**UGT78D1, Flavonol-3-O-rhamnosyltransferase in Arabidopsis thaliana**

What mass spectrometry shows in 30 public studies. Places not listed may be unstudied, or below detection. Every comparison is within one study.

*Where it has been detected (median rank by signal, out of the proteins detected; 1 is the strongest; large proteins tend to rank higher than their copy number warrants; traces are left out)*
* leaf epidermis (Arabidopsis thaliana with Fusarium graminearum); #710 of 3600 (1 study)
* leaf epidermis; #920 of 3700 (1 study)
* seedling; #1200 of 5000 (10 studies, middle half 910 to 1900)
* seed; #1600 of 7800 (1 study)
* rosette; #1300 of 3800 (3 studies, 820 to 1400)
* shoot; #1400 of 4400 (5 studies, 620 to 1800)
* leaf; #1600 of 3100 (5 studies, 620 to 2300)
* root; #2400 of 6600 (3 studies, 1900 to 5400)
* whole plant; #2100 of 4600 (5 studies, 1400 to 4000)

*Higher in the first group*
* jasmonic acid vs control medium — chromatin-enriched fraction of 5-day-old etiolated Arabidopsis thaliana al6 mutant seedling shoots — 8.3× (n=3)
* 24 h white light vs 0 h (etiolated) — whole seedlings of Arabidopsis thaliana Col-0 grown 3 days in the dark — 3.7× (n=3)
* 48 h white light vs 0 h (etiolated) — whole seedlings of Arabidopsis thaliana Col-0 grown 3 days in the dark — 5.1× (n=3)
* 72 h white light vs 0 h (etiolated) — whole seedlings of Arabidopsis thaliana Col-0 grown 3 days in the dark — 6.7× (n=3)
* 96 h white light vs 0 h (etiolated) — whole seedlings of Arabidopsis thaliana Col-0 grown 3 days in the dark — 6.5× (n=3)
* lincomycin vs untreated, in gun1-102 mutant — 6-day-old Arabidopsis thaliana gun1-102 mutant seedlings — 5.2× (n=3)

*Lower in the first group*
* carbon starvation vs control with carbon — Arabidopsis thaliana Col-0 plants — 1.8× (n=4)